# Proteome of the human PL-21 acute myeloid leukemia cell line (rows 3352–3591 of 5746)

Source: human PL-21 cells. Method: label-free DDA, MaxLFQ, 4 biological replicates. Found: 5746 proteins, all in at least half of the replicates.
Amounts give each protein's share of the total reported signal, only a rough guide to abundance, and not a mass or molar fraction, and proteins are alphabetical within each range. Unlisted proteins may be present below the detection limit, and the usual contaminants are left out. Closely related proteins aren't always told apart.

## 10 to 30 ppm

| gene | protein name |
| --- | --- |
| ABT1 | Activator of basal transcription 1 |
| ACBD6 | Acyl-CoA-binding domain-containing protein 6 |
| ADD3 | Gamma-adducin |
| ALAS1 | 5-aminolevulinate synthase, non-specific, mitochondrial |
| ANAPC5 | Anaphase-promoting complex subunit 5 |
| ANKRD22 | Ankyrin repeat domain-containing protein 22 |
| ANKRD27 | Ankyrin repeat domain-containing protein 27 |
| ANKRD28 | Serine/threonine-protein phosphatase 6 regulatory ankyrin repeat subunit A |
| APLP2 | Amyloid beta precursor like protein 2 |
| APP | Amyloid-beta precursor protein |
| ARHGAP18 | Rho GTPase-activating protein 18 |
| ARID1B | AT-rich interactive domain-containing protein 1B |
| ATP2B1 | Plasma membrane calcium-transporting ATPase 1 |
| AURKA | Aurora kinase A |
| AVL9 | Late secretory pathway protein AVL9 homolog |
| BAG3 | BAG family molecular chaperone regulator 3 |
| BLOC1S5 | Biogenesis of lysosome-related organelles complex 1 subunit 5 |
| BRD7 | Bromodomain-containing protein 7 |
| BRK1 | Protein BRICK1 |
| CAMSAP1 | Calmodulin-regulated spectrin-associated protein 1 |
| CCDC137 | Coiled-coil domain-containing protein 137 |
| CD68 | Macrosialin |
| CDAN1 | Codanin-1 |
| CDC16 | Cell division cycle protein 16 homolog |
| CDK7 | Cyclin-dependent kinase 7 |
| CELF1 | CUGBP Elav-like family member 1 |
| CGAS | Cyclic GMP-AMP synthase |
| CHD8 | Chromodomain-helicase-DNA-binding protein 8 |
| CIAO2A | Cytosolic iron-sulfur assembly component 2A |
| CIAO3 | Cytosolic iron-sulfur assembly component 3 |
| CLEC11A | C-type lectin domain family 11 member A |
| CMTR1 | Cap-specific mRNA (nucleoside-2'-O-)-methyltransferase 1 |
| CNOT4 | CCR4-NOT transcription complex subunit 4 |
| COA3 | Cytochrome c oxidase assembly factor 3 homolog, mitochondrial |
| COG3 | Conserved oligomeric Golgi complex subunit 3 |
| COG6 | Conserved oligomeric Golgi complex subunit 6 |
| COMMD10 | COMM domain-containing protein 10 |
| COMMD5 | COMM domain-containing protein 5 |
| COPS8 | COP9 signalosome complex subunit 8 |
| COQ9 | Ubiquinone biosynthesis protein COQ9, mitochondrial |
| COX15 | Heme A synthase COX15 |
| CTH | Cystathionine gamma-lyase |
| CTNNA1 | Catenin alpha-1 |
| CUTC | Copper homeostasis protein cutC homolog |
| CXorf38 | Uncharacterized protein CXorf38 |
| DBT | Lipoamide acyltransferase component of branched-chain alpha-keto acid dehydrogenase complex, mitochondrial |
| DCTN4 | Dynactin subunit 4 |
| DDX49 | Probable ATP-dependent RNA helicase DDX49 |
| DDX55 | ATP-dependent RNA helicase DDX55 |
| DGKA | Diacylglycerol kinase alpha |
| DNAJC19 | Mitochondrial import inner membrane translocase subunit TIM14 |
| DNAJC21 | DnaJ homolog subfamily C member 21 |
| DOK1 | Docking protein 1 |
| DOP1B | Protein DOP1B |
| DPAGT1 | UDP-N-acetylglucosamine--dolichyl-phosphate N-acetylglucosaminephosphotransferase |
| DTD1 | D-aminoacyl-tRNA deacylase 1 |
| DTX3L | E3 ubiquitin-protein ligase DTX3L |
| EHMT1 | Histone-lysine N-methyltransferase EHMT1 |
| EIF4EBP1 | Eukaryotic translation initiation factor 4E-binding protein 1 |
| ELL | RNA polymerase II elongation factor ELL |
| EMC7 | Endoplasmic reticulum membrane protein complex subunit 7 |
| ERGIC2 | Endoplasmic reticulum-Golgi intermediate compartment protein 2 |
| ERI1 | 3'-5' exoribonuclease 1 |
| ERMP1 | Endoplasmic reticulum metallopeptidase 1 |
| EXOSC2 | Exosome complex component RRP4 |
| EXOSC5 | Exosome complex component RRP46 |
| FADD | FAS-associated death domain protein |
| FADS1 | Acyl-CoA (8-3)-desaturase |
| FASTKD2 | FAST kinase domain-containing protein 2, mitochondrial |
| FBXO22 | F-box only protein 22 |
| FDXR | NADPH:adrenodoxin oxidoreductase, mitochondrial |
| FES | Tyrosine-protein kinase Fes/Fps |
| FMR1 | Fragile X messenger ribonucleoprotein 1 |
| GDI1 | Rab GDP dissociation inhibitor alpha |
| GEMIN8 | Gem-associated protein 8 |
| GINS2 | DNA replication complex GINS protein PSF2 |
| GOLGA4 | Golgin subfamily A member 4 |
| GOLT1B | Vesicle transport protein GOT1B |
| GOSR1 | Golgi SNAP receptor complex member 1 |
| GPATCH8 | G patch domain-containing protein 8 |
| GTF3C3 | General transcription factor 3C polypeptide 3 |
| HACL1 | 2-hydroxyacyl-CoA lyase 1 |
| HEXIM1 | Protein HEXIM1 |
| HIGD2A | HIG1 domain family member 2A, mitochondrial |
| HMGCR | 3-hydroxy-3-methylglutaryl-coenzyme A reductase |
| HPDL | 4-hydroxyphenylpyruvate dioxygenase-like protein |
| HSDL2 | Hydroxysteroid dehydrogenase-like protein 2 |
| ICAM3 | Intercellular adhesion molecule 3 |
| IER3IP1 | Immediate early response 3-interacting protein 1 |
| IFI35 | Interferon-induced 35 kDa protein |
| IL1RAP | Interleukin-1 receptor accessory protein |
| IMPA2 | Inositol monophosphatase 2 |
| INTS7 | Integrator complex subunit 7 |
| ISCU | Iron-sulfur cluster assembly enzyme ISCU |
| JMJD6 | Bifunctional arginine demethylase and lysyl-hydroxylase JMJD6 |
| KAT8 | Histone acetyltransferase KAT8 |
| KHDC4 | KH homology domain-containing protein 4 |
| KIF20B | Kinesin-like protein KIF20B |
| KTI12 | Protein KTI12 homolog |
| LACTB | Serine beta-lactamase-like protein LACTB, mitochondrial |
| LAGE3 | EKC/KEOPS complex subunit LAGE3 |
| LAMTOR2 | Ragulator complex protein LAMTOR2 |
| LSP1 | Lymphocyte-specific protein 1 |
| LYRM7 | Complex III assembly factor LYRM7 |
| MAEA | E3 ubiquitin-protein transferase MAEA |
| MANBA | Beta-mannosidase |
| MAP2K4 | Dual specificity mitogen-activated protein kinase kinase 4 |
| MARK2 | Serine/threonine-protein kinase MARK2 |
| MAX | Protein max |
| MBD2 | Methyl-CpG-binding domain protein 2 |
| MBLAC2 | Acyl-coenzyme A thioesterase MBLAC2 |
| MECR | Enoyl-[acyl-carrier-protein] reductase, mitochondrial |
| METTL16 | RNA N(6)-adenosine-methyltransferase METTL16 |
| MFSD1 | Lysosomal dipeptide transporter MFSD1 |
| MGME1 | Mitochondrial genome maintenance exonuclease 1 |
| MGST3 | Glutathione S-transferase 3, mitochondrial |
| MIOS | GATOR2 complex protein MIOS |
| MLLT1 | Protein ENL |
| MRPL30 | Large ribosomal subunit protein uL30m |
| MTRR | Methionine synthase reductase |
| MVK | Mevalonate kinase |
| MYD88 | Myeloid differentiation primary response protein MyD88 |
| NCF2 | Neutrophil cytosol factor 2 |
| NDC1 | Nucleoporin NDC1 |
| NDUFA7 | NADH dehydrogenase [ubiquinone] 1 alpha subcomplex subunit 7 |
| NECAP2 | Adaptin ear-binding coat-associated protein 2 |
| NEK7 | Serine/threonine-protein kinase Nek7 |
| NENF | Neudesin |
| NFXL1 | NF-X1-type zinc finger protein NFXL1 |
| NFYC | Nuclear transcription factor Y subunit gamma |
| NOP53 | Ribosome biogenesis protein NOP53 |
| NR2C2AP | Nuclear receptor 2C2-associated protein |
| NR3C1 | Glucocorticoid receptor |
| NT5C | 5'(3')-deoxyribonucleotidase, cytosolic type |
| NUDT15 | Nucleotide triphosphate diphosphatase NUDT15 |
| NUDT2 | Bis(5'-nucleosyl)-tetraphosphatase [asymmetrical] |
| NUF2 | Kinetochore protein Nuf2 |
| OFD1 | Centriole and centriolar satellite protein OFD1 |
| ORC3 | Origin recognition complex subunit 3 |
| OTULINL | Inactive ubiquitin thioesterase OTULINL |
| OXR1 | Oxidation resistance protein 1 |
| PAIP2 | Polyadenylate-binding protein-interacting protein 2 |
| PAXX | Protein PAXX |
| PBXIP1 | Pre-B-cell leukemia transcription factor-interacting protein 1 |
| PIEZO1 | Piezo-type mechanosensitive ion channel component 1 |
| PINX1 | PIN2/TERF1-interacting telomerase inhibitor 1 |
| PNISR | Arginine/serine-rich protein PNISR |
| PNKP | Bifunctional polynucleotide phosphatase/kinase |
| PNO1 | RNA-binding protein PNO1 |
| POLE | DNA polymerase epsilon catalytic subunit A |
| POM121 | Nuclear envelope pore membrane protein POM 121 |
| PPCS | Phosphopantothenate--cysteine ligase |
| PRPF39 | Pre-mRNA-processing factor 39 |
| PTMS | Parathymosin |
| PTTG1IP | Pituitary tumor-transforming gene 1 protein-interacting protein |
| PYCR3 | Pyrroline-5-carboxylate reductase 3 |
| Q6ZSR9 | Uncharacterized protein FLJ45252 |
| QTRT1 | Queuine tRNA-ribosyltransferase catalytic subunit 1 |
| RAB11B | Ras-related protein Rab-11B |
| RAB4A | Ras-related protein Rab-4A |
| RAD18 | E3 ubiquitin-protein ligase RAD18 |
| RAP2C | Ras-related protein Rap-2c |
| RBBP9 | Serine hydrolase RBBP9 |
| RBIS | Ribosomal biogenesis factor |
| RBM33 | RNA-binding protein 33 |
| RDH14 | Retinol dehydrogenase 14 |
| RILPL2 | RILP-like protein 2 |
| RNF181 | E3 ubiquitin-protein ligase RNF181 |
| RNF2 | E3 ubiquitin-protein ligase RING2 |
| RPL22L1 | Ribosomal protein eL22-like |
| RRAGC | Ras-related GTP-binding protein C |
| RSRC1 | Serine/Arginine-related protein 53 |
| SCAF1 | Splicing factor, arginine/serine-rich 19 |
| SDE2 | Splicing regulator SDE2 |
| SDHC | Succinate dehydrogenase cytochrome b560 subunit, mitochondrial |
| SHOC2 | Leucine-rich repeat protein SHOC-2 |
| SLC29A1 | Equilibrative nucleoside transporter 1 |
| SLC35B2 | Adenosine 3'-phospho 5'-phosphosulfate transporter 1 |
| SLC38A10 | Solute carrier family 38 member 10 |
| SLC38A5 | Sodium-coupled neutral amino acid transporter 5 |
| SLMAP | Sarcolemmal membrane-associated protein |
| SLU7 | Pre-mRNA-splicing factor SLU7 |
| SMG1 | Serine/threonine-protein kinase SMG1 |
| SMN1 | Survival motor neuron protein |
| SNUPN | Snurportin-1 |
| SNX17 | Sorting nexin-17 |
| SNX18 | Sorting nexin-18 |
| SOAT1 | Sterol O-acyltransferase 1 |
| SP1 | Transcription factor Sp1 |
| SPAG7 | Sperm-associated antigen 7 |
| SRFBP1 | Serum response factor-binding protein 1 |
| STAT5B | Signal transducer and activator of transcription 5B |
| STK11IP | Serine/threonine-protein kinase 11-interacting protein |
| STXBP5 | Syntaxin-binding protein 5 |
| SUN1 | SUN domain-containing protein 1 |
| SYNE2 | Nesprin-2 |
| TAF5 | Transcription initiation factor TFIID subunit 5 |
| TAF6 | Transcription initiation factor TFIID subunit 6 |
| TDP1 | Tyrosyl-DNA phosphodiesterase 1 |
| TDP2 | Tyrosyl-DNA phosphodiesterase 2 |
| TFB2M | Dimethyladenosine transferase 2, mitochondrial |
| TFCP2 | Alpha-globin transcription factor CP2 |
| TFDP1 | Transcription factor Dp-1 |
| TLK2 | Serine/threonine-protein kinase tousled-like 2 |
| TMED8 | Protein TMED8 |
| TMEM192 | Transmembrane protein 192 |
| TMEM41B | Transmembrane protein 41B |
| TMEM97 | Sigma intracellular receptor 2 |
| TNFAIP8L2 | Tumor necrosis factor alpha-induced protein 8-like protein 2 |
| TOE1 | Target of EGR1 protein 1 |
| TRABD | TraB domain-containing protein |
| TRAF2 | TNF receptor-associated factor 2 |
| TRAPPC5 | Trafficking protein particle complex subunit 5 |
| TRIM26 | Tripartite motif-containing protein 26 |
| TRIM5 | Tripartite motif-containing protein 5 |
| TRIM56 | E3 ubiquitin-protein ligase TRIM56 |
| TRMT11 | tRNA (guanine(10)-N(2))-methyltransferase TRMT11 |
| TTK | Dual specificity protein kinase TTK |
| TUBB2B | Tubulin beta-2B chain |
| TUBGCP4 | Gamma-tubulin complex component 4 |
| TXNL4A | Thioredoxin-like protein 4A |
| UBE2T | Ubiquitin-conjugating enzyme E2 T |
| UBFD1 | Ubiquitin domain-containing protein UBFD1 |
| UNK | RING finger protein unkempt homolog |
| UQCC1 | Ubiquinol-cytochrome c reductase complex assembly factor 1 |
| URI1 | Unconventional prefoldin RPB5 interactor 1 |
| VAMP3 | Vesicle-associated membrane protein 3 |
| VMA21 | Vacuolar ATPase assembly integral membrane protein VMA21 |
| VPS13A | Intermembrane lipid transfer protein VPS13A |
| VPS41 | Vacuolar protein sorting-associated protein 41 homolog |
| VPS51 | Vacuolar protein sorting-associated protein 51 homolog |
| WDR55 | WD repeat-containing protein 55 |
| XPNPEP3 | Xaa-Pro aminopeptidase 3 |
| ZCCHC3 | Zinc finger CCHC domain-containing protein 3 |
| ZNF106 | Zinc finger protein 106 |
| ZNF148 | Zinc finger protein 148 |
| ZNF330 | Zinc finger protein 330 |
| ZNF384 | Zinc finger protein 384 |
| ZNF451 | E3 SUMO-protein ligase ZNF451 |
| ZNG1B | Zinc-regulated GTPase metalloprotein activator 1B |